**Sema7a, Semaphorin-7A in Mus musculus**

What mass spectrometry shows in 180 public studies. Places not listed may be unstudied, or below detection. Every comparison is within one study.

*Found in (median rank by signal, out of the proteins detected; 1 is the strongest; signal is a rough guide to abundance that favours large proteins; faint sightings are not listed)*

cerebrospinal fluid  #130 of 900 (8 studies, middle half 100 to 150)
brain interstitial fluid  #120 of 510 (1 study)
blood serum  #330 of 520 (1 study)
frontal cortex  #1200 of 5400 (2 studies, 200 to 2300)
primary neurons  #1700 of 9200 (1 study)
peripheral nerve  #1000 of 2900 (1 study)
natural killer cells  #1500 of 4600 (1 study)
cerebral microvessels  #1100 of 2300 (1 study)
cerebellum  #1800 of 6000 (7 studies, 1200 to 3400)
cerebral cortex  #1800 of 6300 (11 studies, middle half 1800 to 2200)
pericytes  #1700 of 5000 (1 study)
ventral tegmental area  #1500 of 3200 (1 study)
thalamus  #2600 of 8800 (1 study)
full-grown oocytes  #1700 of 3800 (2 studies)
prefrontal cortex  #2100 of 5600 (4 studies, 1700 to 2200)
pancreas  #2600 of 7900 (1 study)
brain  #2300 of 5800 (32 studies, middle half 1900 to 3200)
blood plasma  #1500 of 2400 (1 study)
striatum  #2400 of 6100 (6 studies, 1400 to 3100)
mixed forebrain culture  #1800 of 3300 (1 study)
corpus callosum  #2300 of 5100 (2 studies, 2100 to 2600)
Purkinje cells  #1700 of 2600 (1 study)
hippocampus  #2400 of 5100 (24 studies, middle half 1900 to 3000)
brain endothelial cells  #2600 of 5500 (3 studies, 1400 to 4500)
saliva  #1900 of 2700 (1 study)
cortical neurons  #2900 of 6500 (4 studies, 530 to 4500)
activated CD4+ T cells  #2500 of 4600 (2 studies, 1800 to 3200)
cortex  #2700 of 5400 (2 studies, 2600 to 2900)
testis  #3300 of 7800 (4 studies, 2100 to 4100)
induced regulatory T cells  #2400 of 3800 (1 study)
midbrain  #2800 of 5100 (1 study)
cortico-hippocampal neurons  #2500 of 4000 (1 study)
kidney  #4300 of 11000 (1 study)
brown adipose tissue  #3500 of 6600 (2 studies, 3300 to 3600)
blood myeloid cells  #3300 of 6000 (1 study)
lung  #3400 of 6300 (9 studies, middle half 2900 to 4200)
CD4+ T cells  #3500 of 6600 (2 studies, 2700 to 4300)
hypothalamus  #3500 of 6300 (3 studies, 3400 to 4700)
visceral adipose tissue  #4200 of 8700 (1 study)
sciatic nerve  #3700 of 6700 (4 studies, 960 to 4100)
adipose tissue  #3700 of 6500 (1 study)
forebrain  #4000 of 7600 (1 study)
liver  #4800 of 11000 (1 study)
hippocampal neurons  #4200 of 8000 (1 study)
subcutaneous adipose tissue  #4400 of 8700 (1 study)
ovary  #4000 of 6900 (2 studies, 3600 to 4300)
cardiomyocytes  #3600 of 5500 (1 study)
podocytes  #4400 of 7400 (1 study)
retina  #4500 of 7300 (3 studies, 4200 to 4800)
Th2 cells  #4500 of 7200 (1 study)
dorsal root ganglion  #5000 of 8800 (2 studies)
stomach  #4500 of 7100 (1 study)
diaphragm  #4200 of 6100 (1 study)
kidney glomerulus  #5900 of 8800 (1 study)

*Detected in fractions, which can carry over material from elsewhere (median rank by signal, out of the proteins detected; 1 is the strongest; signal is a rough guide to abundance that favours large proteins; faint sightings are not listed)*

9091 pancreatic cancer cells, culture medium  #54 of 2700 (1 study)
cerebrospinal fluid, depleted of abundant proteins  #63 of 220 (1 study)
bone marrow neutrophils, neutrophil extracellular traps (Mus musculus with SFTS virus)  #350 of 4200 (1 study)
spinal cord, insoluble fraction  #440 of 3800 (1 study)
brain, extracellular vesicles  #520 of 3700 (1 study)
brain microvessels, microvascular fragments  #1300 of 9100 (1 study)
brain, membranes  #950 of 4300 (2 studies, 930 to 970)
cerebral cortex, synaptoneurosomes  #1600 of 8600 (1 study)
cerebral cortex, synaptosomes  #2200 of 8100 (1 study)
hippocampus, synaptosomes  #2200 of 8100 (1 study)

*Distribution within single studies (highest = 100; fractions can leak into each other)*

brain 100, kidney 39, liver 31
dorsal spinal cord 100, sciatic nerve 54, dorsal root ganglion 33
cerebellum 100, tectum 74, striatum 65, frontal cortex 64, down to hippocampus 40

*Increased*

activated vs naive — primary B cells from mouse lymph nodes — quantified only in Activated control (n=3)
LPS and IL-4 (24 h) vs naive — CD19+ B cells sorted from lymph nodes of adult C57BL/6 mice — quantified only in LPS + IL-4 (n=3)
anti-CD40 + IL-4 (40 h) vs naive — B cells purified from lymph nodes of adult C57BL/6 mice — quantified only in CD40 + IL-4 (n=3)
insulin (10 nM, 6 h) vs untreated — conditioned serum-free medium of differentiated C2C12 myotubes — 2.1× (n=5)
CD3/CD28 activation for 24 h vs non-stimulated, empty vector — primary CD4+ T cells from mice transduced with an empty vector — 3.8× (n=4)
CD3/CD28 activation for 48 h vs non-stimulated, empty vector — primary CD4+ T cells from mice transduced with an empty vector — 4.3× (n=4)
CD3/CD28 stimulation for 48 h vs not stimulated, Foxk1 knockout — CD8+ T cells from wild-type mice — quantified only in KO 48 h (n=4)
pexidartinib (PLX3397) microglia depletion vs untreated control — cerebrospinal fluid of 3-month-old C57BL/6J mice — 3.1× (n=9)
4.5 h anti-CD3 restimulation vs IL-2 only, wild type — in vitro activated cytotoxic T lymphocytes from mouse, maintained in IL-2 — 22× (n=4)
4.5 h anti-CD3 restimulation vs IL-2 only, Usp30 knockout — in vitro activated cytotoxic T lymphocytes from mouse, maintained in IL-2 — 25× (n=4)
TCR restimulation (4 h) vs unstimulated — cytotoxic CD8+ T cells (CTL) generated in culture from P14 TCR-transgenic mouse lymphocytes — 16× (n=3)
Ctu1 knockout vs control, both with 50 nM rapamycin — mouse EPP2 pancreatic cancer cells with doxycycline-induced Cas9 — 2.3× (n=5)
Elp3 knockout vs control, both with 50 nM rapamycin — mouse EPP2 pancreatic cancer cells with doxycycline-induced Cas9 — 3.2× (n=5)
50 nM rapamycin (40 h) vs DMSO in Ctu1 knockout cells — mouse EPP2 pancreatic cancer cells with doxycycline-induced Cas9 — 3.6× (n=5)
50 nM rapamycin (40 h) vs DMSO in Elp3 knockout cells — mouse EPP2 pancreatic cancer cells with doxycycline-induced Cas9 — 2.8× (n=5)
6-AN/Cys@ZIF-8 (24 h) vs untreated — mouse Hepa1-6 hepatoma cells — quantified only in 6-AN/Cys@ZIF-8 (n=4)
sepsis-associated acute kidney injury vs sepsis without kidney injury, both 24 h after LPS — kidney of adult male C57BL/6 mice — 2.4× (n=6)
ischemia-reperfusion injury vs sham, both on control diet — kidney of male mice — 2.1× (n=3)
ischemia-reperfusion injury vs sham, both on methionine-deprived diet — kidney of male mice — 2× (n=3)
bleomycin (21 days) vs PBS, in wild type — lung of adult C57BL/6J mice — 1.3× (n=3)
Bothrops jararaca venom (3 h) vs saline — lung of mice — 1.8× (n=6)
CpG vs mock — MutuDC dendritic cell line from mouse — quantified only in CpG (n=3)
siRNA knockdown vs negative control siRNA — cultured NG2-positive pericytes from mouse skin — 1.7× (n=3)
doxycycline-induced ERG expression vs untreated — secreted proteins in conditioned medium of mouse prostate organoids carrying a doxycycline-inducible ERG vector — 9.4× (n=4)
NHWD870 (4 mg/kg, 3 weeks) vs untreated — testis of six-week-old male C57 mice — 1.7× (n=3)
pathogenic Th2 (TSLP + anti-GITR) vs classical Th2 polarisation, in HDAC1 knockout cells — in vitro polarised CD4+ T cells from spleen and lymph nodes of mice — 2.1× (n=4)

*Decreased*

trametinib plus nintedanib (3 days) vs untreated — secreted proteins in concentrated culture supernatant of mouse 9091 pancreatic cancer cells — 4.9× (n=3)
trametinib plus nintedanib (7 days) vs untreated — secreted proteins in concentrated culture supernatant of mouse 9091 pancreatic cancer cells — 3.4× (n=3)
Mmp2 knockout vs wild type — conditioned medium of primary astrocytes cultured from newborn mice — 1.5× (n=7)
blastocyst vs full-grown oocyte — blastocysts from C57BL/6J female x PWK/PhJ male mice, cultured in vitro from 8-cell embryos vs full-grown oocytes of C57BL/6J female mice — quantified only in Full-grown oocyte (n=2)
PD184352 (2 uM) vs no inhibitor, both GP33-stimulated for 24 h — CD8 T cells sorted from lymph nodes of P14 TCR-transgenic mice after in vitro peptide stimulation — 2.7× (n=3)
A30P alpha-synuclein transgenic vs wild type, at 18 months of age — cerebrospinal fluid of mice — 1.9× (n=6)
18 months vs 3 months of age, A30P transgenic — cerebrospinal fluid of mice — 1.8× (n=6)
Usp30 knockout vs wild type, both restimulated with anti-CD3 for 4.5 h — in vitro activated cytotoxic T lymphocytes from mouse, maintained in IL-2 — 1.6× (n=4)
cycloheximide vs none, during 4.5 h anti-CD3 restimulation, Usp30 knockout — in vitro activated cytotoxic T lymphocytes from mouse, maintained in IL-2 — 58× (n=4)
oxaliplatin (50 uM, 48 h) vs vehicle — cultured dorsal root ganglion explants of adult wild-type mice — 2.7× (n=4)
oxaliplatin (25 uM, 48 h) vs vehicle — cultured dorsal root ganglion explants of adult wild-type mice — 2.4× (n=4)
Coxiella burnetii infection vs uninfected — extracellular vesicles from J774 mouse macrophage cultures — 1.9×
Foxn1 overexpression vs GFP control, both in hypoxia — cultured mouse keratinocytes co-cultured with dermal fibroblasts — 2.5×
4F mini-oocytes (day 21) vs in vivo fully grown oocytes — oocyte-like cells (mini-oocytes) induced in culture from mouse embryonic stem cells vs fully grown oocytes collected from ovaries of mice — quantified only in In vivo oocytes (n=3)
8F mini-oocytes (day 21) vs in vivo fully grown oocytes — oocyte-like cells (mini-oocytes) induced in culture from mouse embryonic stem cells vs fully grown oocytes collected from ovaries of mice — 24× (n=3)
postnatal day 21 vs day 15 — oocytes isolated from mouse ovaries — 2.7× (n=6)
ERK inhibitor (24 h) vs DMSO — primary myoblasts isolated from mouse gastrocnemius muscle and expanded in culture — quantified only in DMSO control (n=3)

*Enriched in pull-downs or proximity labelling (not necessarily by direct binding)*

light irradiation (50 mA) vs 0 mA — biotin-labeled proteins enriched from mouse cerebellum after in vivo photo-proximity labeling with GRID2 nanobody Nb381-DBF and labeling reagent 2 — 2.3× (n=2)
light irradiation (100 mA) vs no light — biotin-labeled proteins enriched from mouse cerebellum after in vivo photo-proximity labeling with GRID2 nanobody Nb381-DBF and labeling reagent 3 (Hyd-PEG4-dBt) — 2.5× (n=2)

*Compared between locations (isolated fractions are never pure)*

brain capillary fraction vs whole brain lysate — Mus musculus — 2.1× lower (n=4)
isolated brain endothelial cells vs full brain tissue — Mus musculus — 2.2× higher (n=4)
cerebellum vs frontal cortex — Mus musculus — 1.5× higher (n=8)
dorsal spinal cord vs dorsal root ganglia — Mus musculus — 3× higher (n=6)
kidney vs brain — Mus musculus — 2.6× lower (n=2)
liver vs brain — Mus musculus — 3.3× lower (n=2)
TIS vs parental cell lysate — Mus musculus T-cell blasts — 4.8× higher (n=3)
exosomes vs parental cell lysate — Mus musculus T-cell blasts — 33× higher (n=3)